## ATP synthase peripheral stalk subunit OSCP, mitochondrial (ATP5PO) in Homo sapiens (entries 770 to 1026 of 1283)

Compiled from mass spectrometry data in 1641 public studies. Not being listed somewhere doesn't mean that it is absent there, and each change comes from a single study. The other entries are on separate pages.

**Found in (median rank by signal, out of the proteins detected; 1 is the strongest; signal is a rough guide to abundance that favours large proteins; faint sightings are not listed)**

  tonsil; #800 of 3600 (2 studies, 750 to 860)
  Hs 578T cells; #1000 of 5600 (2 studies, 760 to 1300)
  HFFF-TERT fibroblasts (Homo sapiens with Human betaherpesvirus 5); #1100 of 7000 (2 studies, 940 to 1300)
  HFF-1 cells (Homo sapiens with Monkeypox virus); #740 of 3000 (1 study)
  subplate; #390 of 830 (1 study)
  NCI-H1650 cells; #780 of 3300 (1 study)
  HCA2 fibroblasts; #600 of 2000 (1 study)
  trophoblast stem cells; #980 of 5200 (2 studies, 360 to 1600)
  A-498 cells; #1000 of 5300 (2 studies, 800 to 1200)
  LNCaP-abl cells; #590 of 1900 (1 study)
  dorsal subventricular zone; #380 of 770 (1 study)
  SET-2 cells; #1100 of 5900 (1 study)
  NCI-H838 cells; #770 of 3100 (1 study)
  iPSC-derived neural cells; #1300 of 8300 (1 study)
  intestine; #670 of 2400 (2 studies, 320 to 1000)
  neutrophils; #760 of 3000 (4 studies, 170 to 1100)
  prostate tumor xenograft; #540 of 1500 (1 study)
  striatum; #410 of 840 (1 study)
  HPAC cells; #690 of 2400 (3 studies, 530 to 910)
  UT-7 cells; #1100 of 5900 (1 study)
  pancreatic tumor stroma; #620 of 1900 (1 study)
  OV81.2 cells; #1200 of 7200 (1 study)
  LN-18 cells; #670 of 2300 (1 study)
  chorionic villi; #480 of 1100 (2 studies, 460 to 500)
  NB4 cells; #1000 of 4900 (2 studies, 920 to 1100)
  iPSC-derived myoblasts; #1100 of 5700 (1 study)
  meibomian gland carcinoma cells; #880 of 3800 (1 study)
  bronchial epithelial cells (Homo sapiens with Severe acute respiratory syndrome-related coronavirus); #1100 of 5400 (1 study)
  SU-DIPGXIII cells; #730 of 2600 (1 study)
  VM-Cub-1 cells; #700 of 2400 (1 study)
  fibroblasts (Homo sapiens with Murine respirovirus); #1200 of 7300 (1 study)
  hTERT RPE-1 cells; #1200 of 7100 (3 studies, 550 to 1600)
  pluripotent stem cell-derived neurons; #930 of 4100 (1 study)
  spleen; #830 of 3200 (1 study)
  saliva; #510 of 1200 (1 study)
  gastric tumor tissue immune cells; #600 of 1600 (1 study)
  bone marrow reticulocytes; #620 of 1700 (1 study)
  seminal vesicle; #630 of 1800 (1 study)
  iPSC-derived neuronal cells; #1300 of 7600 (1 study)
  NALM-6 cells; #1300 of 8100 (1 study)
  MRC-5 cells; #900 of 3500 (3 studies, 520 to 1600)
  pancreatic stroma; #680 of 2000 (1 study)
  pancreatic stellate cells; #990 of 4200 (1 study)
  KG-1a cells; #1200 of 6000 (1 study)
  intermediate monocytes; #990 of 4100 (1 study)
  3D bone model; #900 of 3300 (1 study)
  RC-K8 cells; #1400 of 7800 (1 study)
  cartilage; #400 of 620 (1 study)
  testis; #1000 of 3900 (2 studies, 790 to 1200)
  cartilage chondrocytes; #900 of 3100 (1 study)
  neuroblastoma cells; #780 of 2300 (2 studies, 300 to 1300)
  placenta; #650 of 1600 (3 studies, 390 to 920)
  epithelial cells; #870 of 2900 (1 study)
  HFFF-TERT fibroblasts (Homo sapiens with Vaccinia virus); #1400 of 6900 (2 studies, 810 to 1900)
  LM3 cells; #1200 of 5300 (1 study)
  iPSC-derived retinal pigment epithelium; #1400 of 7600 (1 study)
  MEL202 R625G-DEG cells; #1500 of 7900 (1 study)
  blood neutrophils; #1000 of 3800 (9 studies, middle half 690 to 1200)
  LOUCY cells; #1000 of 3600 (1 study)
  cancer cell lines; #1400 of 6900 (2 studies, 1100 to 1700)
  HFFF-TERT fibroblasts; #1400 of 6900 (2 studies, 810 to 2000)
  cytotrophoblast progenitor cells; #920 of 2900 (1 study)
  T2 cells; #1200 of 4700 (1 study)
  OE33 cells; #1200 of 4600 (2 studies, 990 to 1300)
  gastric tumor stroma; #680 of 1500 (1 study)
  ABC-1 cells; #1000 of 3300 (1 study)
  QH cells; #1000 of 3500 (1 study)
  mammary gland; #540 of 950 (1 study)
  H1975 cells; #970 of 3000 (1 study)
  HEK293T cells (Homo sapiens with Human immunodeficiency virus 1); #540 of 890 (1 study)
  inner annulus fibrosus; #560 of 970 (1 study)
  embryoid bodies; #1500 of 7200 (1 study)
  pancreatic β-like cell spheroids; #870 of 2400 (1 study)
  RERF-LC-KJ cells; #1000 of 3300 (1 study)
  visceral adipose tissue; #870 of 2300 (3 studies, 310 to 1000)
  Hep3B2.1-7 cells; #1500 of 6600 (1 study)
  SEM cells; #1700 of 8100 (1 study)
  gastric tumor tissue; #720 of 1500 (1 study)
  HEK293T cells (Homo sapiens with Human immunodeficiency virus 2); #540 of 820 (1 study)
  naive pluripotent stem cells; #1300 of 4300 (1 study)
  naive B cells; #820 of 1800 (1 study)
  TEX cells; #1600 of 6800 (1 study)
  SW480 and SW620 cells; #1200 of 3700 (1 study)
  1BR3-hTERT cells; #1700 of 7400 (1 study)
  PC-3 and PC-3M cells; #1000 of 2600 (1 study)
  blood; #1200 of 3400 (1 study)
  carotid artery; #950 of 2200 (1 study)
  BeWo b30 cells; #1300 of 4000 (1 study)
  SiHa cells; #780 of 1400 (1 study)
  ovarian clear cell carcinoma cells; #1600 of 6100 (1 study)
  tear fluid; #1200 of 3100 (3 studies, 890 to 1300)
  NCI-H1568 cells; #1800 of 7200 (1 study)
  maternal-fetal contact region; #760 of 1200 (1 study)
  MRC-5 cells (Homo sapiens with Simian adenovirus Y25 with Severe acute respiratory syndrome coronavirus 2); #1700 of 5900 (1 study)
  HFFF-TERT fibroblasts (Homo sapiens with human cytomegalovirus); #1700 of 5800 (1 study)
  mural thrombus; #920 of 1700 (1 study)
  HCCLM3 cells; #1700 of 5800 (1 study)
  SGBS preadipocytes; #1200 of 2600 (1 study)
  C-33 A cells; #840 of 1400 (1 study)
  decidua; #990 of 1900 (1 study)
  pleura; #1700 of 5500 (1 study)
  metastatic pancreatic ductal adenocarcinoma tumor; #1900 of 7000 (1 study)
  embryo; #800 of 1200 (1 study)
  GSC456 glioblastoma stem cells; #1900 of 7000 (1 study)
  SNU-423 cells; #1900 of 6600 (1 study)
  HFFF2 cells (Homo sapiens with Human betaherpesvirus 5); #2000 of 6800 (1 study)
  fibroblasts (Homo sapiens with Human betaherpesvirus 5); #2000 of 6900 (1 study)
  K029A cells; #2000 of 6600 (1 study)
  menstrual blood-derived mesenchymal stem cells; #890 of 1300 (1 study)
  cultured breast cell line; #2100 of 6900 (1 study)
  gingival crevicular fluid (Homo sapiens with microbial community); #1300 of 2500 (1 study)
  ocular surface; #1000 of 1600 (1 study)
  outer annulus fibrosus; #1000 of 1500 (1 study)
  thrombus; #1300 of 2300 (1 study)
  HEK293T cells (Homo sapiens with Severe acute respiratory syndrome coronavirus 2); #2000 of 5200 (1 study)
  HFFF2 cells; #2400 of 6700 (1 study)
  urine; #1400 of 2300 (1 study)
  cervical squamous cell carcinoma cells; #2400 of 6300 (1 study)
  NCH82 cells; #1600 of 2600 (1 study)
  TIG-3 cells; #2900 of 6700 (1 study)
  lymphoma cell lines; #3900 of 9100 (1 study)
  SCC13 cells; #2800 of 4400 (1 study)
  LM2 cells; #5000 of 7400 (1 study)

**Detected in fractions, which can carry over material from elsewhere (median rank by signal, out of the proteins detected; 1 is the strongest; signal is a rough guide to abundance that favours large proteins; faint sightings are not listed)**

  induced pluripotent stem cells, mitochondria-enriched membranes; #16 of 3300 (1 study)
  umbilical vein endothelial cells, mitochondria; #18 of 2900 (1 study)
  K562 cells, mitochondria; #21 of 3100 (1 study)
  HEK293T cells, mitochondria; #22 of 2800 (3 studies, 22 to 33)
  substantia nigra, synaptosomes; #14 of 1100 (1 study)
  kidney tubulointerstitium, cellular fraction; #20 of 2000 (1 study)
  K562 cells, mitochondria insoluble fraction; #24 of 2700 (1 study)
  activated naive B cells, membranes; #8 of 290 (1 study)
  U2OS cells, mitochondria-enriched membranes; #30 of 3900 (1 study)
  U2OS cells, mitochondrial membranes; #30 of 3600 (1 study)
  HCT116 cells, mitochondria; #22 of 1900 (2 studies, 13 to 31)
  glomerulus, cellular fraction; #32 of 2300 (1 study)
  fibroblasts, mitochondria-enriched membranes; #41 of 3100 (1 study)
  SK-N-BE(2)-C cells, plasma membrane; #65 of 4900 (1 study)
  MCF7 cells, membrane and organelle fraction; #42 of 1800 (1 study)
  glioblastoma cells, mitochondria-associated membranes; #86 of 7500 (1 study)
  IMR-5 cells, plasma membrane; #72 of 4500 (1 study)
  substantia nigra, neuromelanin granules; #55 of 1800 (1 study)
  SH-SY5Y cells, mitochondria; #77 of 3000 (1 study)
  umbilical vein endothelial cells, mitochondria (Homo sapiens with Acinetobacter baumannii); #73 of 2600 (1 study)
  NCCIT cells, membranes; #85 of 3400 (1 study)
  skeletal muscle, mitochondria-enriched fraction; #49 of 1100 (1 study)
  fetal cortex cerebroids, soluble ECM fraction; #83 of 2800 (1 study)
  HAP1 cells, mitochondria; #86 of 2700 (1 study)
  iPSC-derived motor neurons, synaptosomes; #100 of 3300 (1 study)
  kidney organoids, cellular fraction; #120 of 4100 (1 study)
  HEK293 cells, mitochondria; #98 of 2900 (7 studies, 21 to 180)
  angular gyrus, Sarkosyl-soluble fraction; #120 of 4000 (1 study)
  K562 cells, mitochondria soluble fraction; #88 of 2200 (1 study)
  SK-N-AS cells, plasma membrane; #130 of 4400 (1 study)
  SH-SY5Y cells, extracellular neuromelanin-like granules; #86 of 1900 (1 study)
  retina, RIPA buffer extract; #140 of 4600 (1 study)
  HEK293 cells, nucleoplasm; #130 of 3400 (1 study)
  MIA PaCa-2 cells, membranes; #120 of 2300 (1 study)
  SH-SY5Y cells, plasma membrane; #180 of 4600 (1 study)
  cerebral cortex, synaptoneurosomes; #210 of 5400 (1 study)
  kidney organoids, extracellular matrix; #180 of 3500 (1 study)
  trophectoderm stem cells, nanovesicles; #140 of 2100 (1 study)
  cerebral cortex, microvessels; #250 of 6100 (1 study)
  apoptotic bodies, extracellular vesicles; #160 of 2200 (1 study)
  MOLM-13 cells, mitochondria; #150 of 2100 (1 study)
  engineered vascular tissue, soluble extract; #300 of 8100 (1 study)
  HEK293T cells, gel filtration complex fractions; #130 of 1500 (1 study)
  NCI-H358 cells in decellularized lung scaffold, extracellular matrix extract (Homo sapiens with Rattus norvegicus); #180 of 3000 (1 study)
  U2OS cells, mitochondria; #160 of 2100 (1 study)
  PC-3 cells, membranes; #230 of 4600 (1 study)
  liver, microsomes; #210 of 3800 (1 study)
  NLF cells, plasma membrane; #230 of 4300 (1 study)
  HCT116 cells, nucleus; #210 of 3500 (3 studies, 150 to 420)
  iPSC-derived cardiac fibroblast matrix, decellularized extracellular matrix; #270 of 5700 (1 study)
  HEK293F cells, microsomes; #220 of 3500 (1 study)
  neuroblastoma xenograft, plasma membrane; #240 of 4300 (1 study)
  brain, extracellular matrix; #130 of 1200 (1 study)
  liver, low-speed pellet; #230 of 3600 (1 study)
  HEK293 cells, soluble fraction; #250 of 4300 (1 study)
  fetal cortex cerebroids, insoluble extracellular matrix fraction; #190 of 2500 (1 study)
  Kelly cells, plasma membrane; #230 of 3400 (1 study)
  brain white matter, myelin; #270 of 4600 (1 study)
  BLaER1 cells, chromatin; #280 of 4800 (1 study)
  kidney tubulointerstitium, extracellular matrix-enriched fraction; #160 of 1500 (1 study)
  engineered vascular tissue, ECM-enriched extract (guanidine); #380 of 7800 (1 study)
  T47D cells, mitochondria; #200 of 2100 (1 study)
  HepG2 cells, mitochondria; #190 of 1700 (1 study)
  fibroblasts, mitochondria; #230 of 2300 (1 study)
  angular gyrus, sarkosyl-insoluble fraction; #420 of 7500 (1 study)
  hippocampus, RIPA buffer extract; #320 of 4200 (1 study)
  MCF-12F cells, mitochondria; #230 of 2100 (1 study)
  dermal fibroblasts, extracellular matrix; #190 of 1400 (1 study)
  NBL-S cells, plasma membrane; #360 of 4800 (1 study)
  pancreatic cancer cell lines, nucleus; #280 of 2800 (1 study)
  SHEP21N cells, membranes; #300 of 3200 (1 study)
  retinal pigment epithelium, mitochondria-enriched fraction; #340 of 4100 (1 study)
  NGP cells, plasma membrane; #400 of 5500 (1 study)
  adipocytes, mitochondria; #240 of 2000 (1 study)
  foreskin fibroblasts, cytoplasm; #420 of 5900 (1 study)
  U2OS cells, microtubule-enriched residue; #290 of 2800 (1 study)
  omentum, extracellular matrix; #150 of 730 (1 study)
  HAP1 cells, nucleus; #270 of 2400 (1 study)
  myeloma plasma cells, cell surface; #250 of 2000 (1 study)
  MCF7 cells, nucleus; #180 of 980 (1 study)
  rhabdomyosarcoma cells, membranes; #380 of 4500 (1 study)
  hippocampus, lysis buffer extract; #370 of 4300 (1 study)
  16HBE14o- cells, microvesicles; #350 of 3800 (1 study)
  RPMI 8226 cells, cell surface; #310 of 2900 (2 studies)
  BEAS-2B cells, cytoplasm; #360 of 3800 (1 study)
  HEK293T cells, mitoribosomes; #140 of 580 (1 study)
  skin, amyloid fibril extract; #260 of 1900 (1 study)
  MDA-MB-231 cells, membranes; #420 of 4300 (1 study)
  Jurkat cells, nucleus; #280 of 1900 (1 study)
  KE-37 cells, centrosomes; #350 of 3000 (1 study)
  HCT116 cells, membranes; #360 of 3100 (2 studies, 330 to 400)
  N/TERT keratinocytes, cell surface; #350 of 2800 (1 study)
  P493-6 cells, membranes; #350 of 2700 (1 study)
  MDA-MB-231 cells, mitochondria; #310 of 2100 (1 study)
  glomerulus, extracellular matrix-enriched fraction; #230 of 1100 (1 study)
  T128 cells, cell surface; #380 of 2800 (1 study)
  cerebral cortex, synaptosomes; #210 of 840 (1 study)
  HEK293 cells, exported nanoparticle-condensate complexes; #360 of 2500 (1 study)
  cerebral cortex, sarkosyl-insoluble fraction; #310 of 1800 (1 study)
  blood plasma, extracellular vesicles; #280 of 1500 (3 studies, 180 to 400)
  IMR-90 cells, soluble fraction; #620 of 7100 (1 study)
  virions (Zaire ebolavirus with Homo sapiens); #430 of 3300 (1 study)
  IMR-90 cells, insoluble fraction; #640 of 7300 (1 study)
  LAPC-4 cells, extracellular vesicles; #560 of 5600 (1 study)
  C-33 A cells, cytoplasm; #390 of 2300 (1 study)
  pancreatic stellate cells, cell surface; #340 of 1800 (1 study)
  NB-EBC1 cells, plasma membrane; #580 of 5000 (1 study)
  NCI-H358 tumoroids, extracellular matrix extract; #410 of 2500 (1 study)
  caudate nucleus, extracellular vesicles; #240 of 840 (1 study)
  DOK cells, migrasomes; #390 of 2300 (1 study)
  virions (Human betaherpesvirus 5 with Homo sapiens); #400 of 2300 (2 studies, 330 to 470)
  SU-DHL-5 cells, chromatin; #490 of 3400 (1 study)
  HEK293T cells, lysosomes; #450 of 2700 (1 study)
  AMO-1 cells, cell surface; #440 of 2600 (3 studies, 320 to 450)
  liver, RIPA-soluble fraction; #410 of 2200 (1 study)
  pancreatic cancer cell lines, cell surface; #520 of 3600 (1 study)
  stomach, ultrafiltrate below 10 kDa; #360 of 1700 (1 study)
  KBM-7 cells, chromatin; #510 of 3200 (1 study)
  HEK293 cells, polysome fractions 9-10; #480 of 2900 (1 study)
  retina, lysis buffer extract; #600 of 4400 (1 study)
  MRC-5 cells, membranes; #480 of 2800 (1 study)
  MDA-MB-231 cells, nucleus; #620 of 4600 (1 study)
  L363 cells, cell surface; #500 of 3000 (1 study)
  cingulate gyrus, sarkosyl-insoluble fraction; #310 of 1100 (1 study)
  substantia nigra pars compacta, neuromelanin granules; #320 of 1200 (1 study)
  metastatic melanoma tissue, extracellular vesicles; #760 of 6000 (1 study)
  IMR-90 cells, lysosomes; #360 of 1300 (1 study)
  HT-1197 cells, amyloid fraction; #400 of 1500 (1 study)
  iPSC-derived cortical neurons, insoluble fraction; #590 of 3200 (1 study)
  MCF-7 cells, extracellular vesicles; #480 of 2100 (1 study)
  spinal cord, synaptoneurosomes; #800 of 5500 (1 study)
  HD-MB03 cells, nucleus; #510 of 2200 (1 study)
  HEK293T cells, FUS droplets; #540 of 2400 (1 study)
  SK-BR-3 cells, membranes; #560 of 2500 (1 study)